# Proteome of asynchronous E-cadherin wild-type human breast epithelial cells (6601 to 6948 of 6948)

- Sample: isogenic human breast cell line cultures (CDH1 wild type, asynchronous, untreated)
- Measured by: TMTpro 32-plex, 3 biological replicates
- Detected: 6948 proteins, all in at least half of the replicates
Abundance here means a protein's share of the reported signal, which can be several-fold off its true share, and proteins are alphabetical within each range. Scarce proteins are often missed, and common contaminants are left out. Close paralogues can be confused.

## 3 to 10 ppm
ABCD4 [O14678]; ABHD17A [Q96GS6]; ABTB1 [Q969K4]; ADARB1 [P78563]; ADSS1 [Q8N142]; AGGF1 [Q8N302]; AGPAT2 [O15120]; AGTPBP1 [Q9UPW5]; ALKBH5 [Q6P6C2]; AMD1 [P17707].
ANTKMT [Q9BQD7]; AP1S2 [P56377]; AP4M1 [O00189]; APBA3 [O96018]; APH1A [Q96BI3]; ARG2 [P78540]; ARHGAP42 [A6NI28]; ARHGAP8 [P85298]; ARSA [P15289]; ATP5F1E [P56381].
ATP9B [O43861]; ATXN1L [P0C7T5]; AZI2 [Q9H6S1]; BAG4 [O95429]; BBS4 [Q96RK4]; BBS7 [Q8IWZ6]; BCOR [Q6W2J9]; BET1L [Q9NYM9]; BMAL1 [O00327]; BORCS7 [Q96B45].
BTD [P43251]; BTN3A2 [P78410]; CABLES2 [Q9BTV7]; CCDC28A [Q8IWP9]; CD59 [P13987]; CD70 [P32970]; CDA [P32320]; CDC7 [O00311]; CDH4 [P55283]; CDIPT [O14735].
CDK11B [P21127]; CDK8 [P49336]; CEBPD [P49716]; CEP78 [Q5JTW2]; CFAP418 [Q96NL8]; CHPF [Q8IZ52]; CHSY1 [Q86X52]; COX17 [Q14061]; COX6C [P09669]; CRACDL [Q6NV74].
CRAMP1 [Q96RY5]; CRTC3 [Q6UUV7]; CRYAB [P02511]; CUL7 [Q14999]; CYBRD1 [Q53TN4]; CYP4V2 [Q6ZWL3]; DCAF11 [Q8TEB1]; DCAKD [Q8WVC6]; DENND2B [P78524]; DEPDC1 [Q5TB30].
DGCR8 [Q8WYQ5]; DGKE [P52429]; DHX33 [Q9H6R0]; DNAJB14 [Q8TBM8]; DNAJB2 [P25686]; DNAJB5 [O75953]; DPH7 [Q9BTV6]; DPY19L3 [Q6ZPD9]; DRAM2 [Q6UX65]; DUSP1 [P28562].
DUSP10 [Q9Y6W6]; DXO [O77932]; ECD [O95905]; EDARADD [Q8WWZ3]; ENDOG [Q14249]; ENTR1 [Q96C92]; ERI1 [Q8IV48]; ETV6 [P41212]; EXOSC1 [Q9Y3B2]; EXTL3 [O43909].
FAM32A [Q9Y421]; FBRSL1 [Q9HCM7]; FBXW5 [Q969U6]; FERRY3 [Q9NQ89]; FGFR1OP2 [Q9NVK5]; FIZ1 [Q96SL8]; GAA [P10253]; GABPB1 [Q06547]; GABPB2 [Q8TAK5]; GAN [Q9H2C0].
GANC [Q8TET4]; GGCX [P38435]; GLT8D1 [Q68CQ7]; GOLT1B [Q9Y3E0]; GRK6 [P43250]; GSE1 [Q14687]; HDAC8 [Q9BY41]; HDDC3 [Q8N4P3]; HECA [Q9UBI9]; HLA-E [P13747].
HLA-F [P30511]; HSP90AB3P [Q58FF7]; HSPBAP1 [Q96EW2]; HYKK [A2RU49]; IFI30 [P13284]; ING3 [Q9NXR8]; INO80D [Q53TQ3]; INVS [Q9Y283]; IPP [Q9Y573]; IRAK1 [P51617].
ITGA1 [P56199]; JADE3 [Q92613]; JAG1 [P78504]; JPH2 [Q9BR39]; KATNIP [O60303]; KDM3A [Q9Y4C1]; KHNYN [O15037]; KIAA0586 [Q9BVV6]; KIAA0930 [Q6ICG6]; LARP6 [Q9BRS8].
LRIG3 [Q6UXM1]; LRRC20 [Q8TCA0]; LRRC28 [Q86X40]; LXN [Q9BS40]; MAP2K5 [Q13163]; MAP3K11 [Q16584]; MAP3K3 [Q99759]; MARK1 [Q9P0L2]; MBIP [Q9NS73]; MBTPS1 [Q14703].
MCRIP2 [Q9BUT9]; MEF2D [Q14814]; MEGF8 [Q7Z7M0]; METTL9 [Q9H1A3]; MEX3C [Q5U5Q3]; MFSD5 [Q6N075]; MFSD8 [Q8NHS3]; MGRN1 [O60291]; MIEN1 [Q9BRT3]; MIS18A [Q9NYP9].
MME [P08473]; MTMR4 [Q9NYA4]; NAA40 [Q86UY6]; NAAA [Q02083]; NCBP2 [P52298]; NDFIP1 [Q9BT67]; NDFIP2 [Q9NV92]; NEB [P20929]; NIN [Q8N4C6]; NMES1 [Q9C002].
NOP10 [Q9NPE3]; NRM [Q8IXM6]; NUDT10 [Q8NFP7]; NUDT8 [Q8WV74]; NUMBL [Q9Y6R0]; OARD1 [Q9Y530]; P3H3 [Q8IVL6]; PAFAH2 [Q99487]; PAIP2B [Q9ULR5]; PAQR7 [Q86WK9].
PARL [Q9H300]; PARVB [Q9HBI1]; PBX1 [P40424]; PCBP4 [P57723]; PCDHGA8 [Q9Y5G5]; PCNX3 [Q9H6A9]; PCTP [Q9UKL6]; PECR [Q9BY49]; PIGB [Q92521]; PIGN [O95427].
PIP5K1C [O60331]; POLR3G [O15318]; PPIP5K1 [Q6PFW1]; PPP1CC [P36873]; PTOV1 [Q86YD1]; PTP4A1 [Q93096]; PTPDC1 [A2A3K4]; PXK [Q7Z7A4]; RAB3A [P20336]; RAD51C [O43502].
RAD9A [Q99638]; RAMAC [Q9BTL3]; RAP2A [P10114]; RBL2 [Q08999]; RCBTB1 [Q8NDN9]; RFK [Q969G6]; RFT1 [Q96AA3]; RFXANK [O14593]; RNF135 [Q8IUD6]; RNF6 [Q9Y252].
RNPEPL1 [Q9HAU8]; ROBO3 [Q96MS0]; RUFY3 [Q7L099]; RWDD4 [Q6NW29]; RYBP [Q8N488]; SAT2 [Q96F10]; SCAMP4 [Q969E2]; SCML2 [Q9UQR0]; SECISBP2 [Q96T21]; SELENOK [Q9Y6D0].
SERF2 [P84101]; SETD5 [Q9C0A6]; SH3BP2 [P78314]; SH3TC1 [Q8TE82]; SHB [Q15464]; SIK2 [Q9H0K1]; SIRT3 [Q9NTG7]; SIX5 [Q8N196]; SLC18B1 [Q6NT16]; SLC1A3 [P43003].
SLC25A15 [Q9Y619]; SLC25A18 [Q9H1K4]; SLC25A21 [Q9BQT8]; SLC35A5 [Q9BS91]; SLC35F6 [Q8N357]; SLC38A9 [Q8NBW4]; SLC39A14 [Q15043]; SLC43A2 [Q8N370]; SMIM26 [A0A096LP01]; SMYD4 [Q8IYR2].
SPG21 [Q9NZD8]; SPINDOC [Q9BUA3]; SREBF1 [P36956]; STON2 [Q8WXE9]; STYX [Q8WUJ0]; SULT1A1 [P50225]; SYNE3 [Q6ZMZ3]; TADA2B [Q86TJ2]; TAF3 [Q5VWG9]; TAOK2 [Q9UL54].
TARS3 [A2RTX5]; TBL1X [O60907]; TIPIN [Q9BVW5]; TJP3 [O95049]; TLCD3A [Q8TBR7]; TM7SF3 [Q9NS93]; TMBIM1 [Q969X1]; TMCO4 [Q5TGY1]; TMED5 [Q9Y3A6]; TMEM102 [Q8N9M5].
TMEM131L [A2VDJ0]; TMEM147 [Q9BVK8]; TMEM177 [Q53S58]; TMEM222 [Q9H0R3]; TMEM231 [Q9H6L2]; TMOD1 [P28289]; TMUB2 [Q71RG4]; TNFRSF10D [Q9UBN6]; TOP1MT [Q969P6]; TOR4A [Q9NXH8].
TP53 [P04637]; TPP1 [O14773]; TPPP [O94811]; TRIT1 [Q9H3H1]; TRNAU1AP [Q9NX07]; TRPM4 [Q8TD43]; TSC22D3 [Q99576]; TULP3 [O75386]; UBE2L6 [O14933]; UGT8 [Q16880].
UNC13A [Q9UPW8]; UNC93B1 [Q9H1C4]; USP1 [O94782]; UXS1 [Q8NBZ7]; VILL [O15195]; VKORC1L1 [Q8N0U8]; WBP2 [Q969T9]; WDR25 [Q64LD2]; WHAMM [Q8TF30]; WWOX [Q9NZC7].
YIF1B [Q5BJH7]; YJU2B [P13994]; ZC3H6 [P61129]; ZCCHC7 [Q8N3Z6]; ZNF292 [O60281]; ZNF496 [Q96IT1]; ZNF695 [Q8IW36]; ZNHIT1 [O43257]; ZWINT [O95229].

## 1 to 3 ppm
ABCA2 [Q9BZC7]; ABTB3 [A6QL63]; ADGRL2 [O95490]; ALG6 [Q9Y672]; ALKBH7 [Q9BT30]; ARHGAP19 [Q14CB8]; ASNSD1 [Q9NWL6]; BLOC1S4 [Q9NUP1]; C1orf122 [Q6ZSJ8]; C8orf76 [Q96K31]; CBARP [Q8N350]; CC2D2B [Q6DHV5]; CCDC92 [Q53HC0]; CDCA7 [Q9BWT1]; CLK2 [P49760]; CLU [P10909].
CNTNAP2 [Q9UHC6]; DCUN1D2 [Q6PH85]; DENND2D [Q9H6A0]; DHRS13 [Q6UX07]; EVA1A [Q9H8M9]; FUCA2 [Q9BTY2]; GALNT11 [Q8NCW6]; GPAT3 [Q53EU6]; GPC6 [Q9Y625]; HSD3B7 [Q9H2F3]; IFT57 [Q9NWB7]; KAT6B [Q8WYB5]; KCTD18 [Q6PI47]; MAP2 [P11137]; MARCHF7 [Q9H992]; MCM10 [Q7L590].
MED30 [Q96HR3]; MMP28 [Q9H239]; MNAT1 [P51948]; NACC2 [Q96BF6]; NRBF2 [Q96F24]; NRCAM [Q92823]; PARD6G [Q9BYG4]; PEX26 [Q7Z412]; PIMREG [Q9BSJ6]; PLEKHO2 [Q8TD55]; PNPLA2 [Q96AD5]; PPM1D [O15297]; PVR [P15151]; RAP2C [Q9Y3L5]; RNASEH1 [O60930]; RSAD1 [Q9HA92].
SAV1 [Q9H4B6]; SENP2 [Q9HC62]; SESN1 [Q9Y6P5]; SGSM3 [Q96HU1]; SLC37A4 [O43826]; SLC67A1 [Q96BI1]; SMOC1 [Q9H4F8]; SNRPF [P62306]; SPICE1 [Q8N0Z3]; STN1 [Q9H668]; WDR73 [Q6P4I2]; WWC3 [Q9ULE0]; ZNF579 [Q8NAF0]; ZNF728 [P0DKX0]; ZNF808 [Q8N4W9]; ZSCAN29 [Q8IWY8].

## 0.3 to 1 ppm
DYNC2I2 [Q96EX3]; KBTBD4 [Q9NVX7]; SKIL [P12757]; TOP6BL [Q8N6T0]; TRAK1 [Q9UPV9].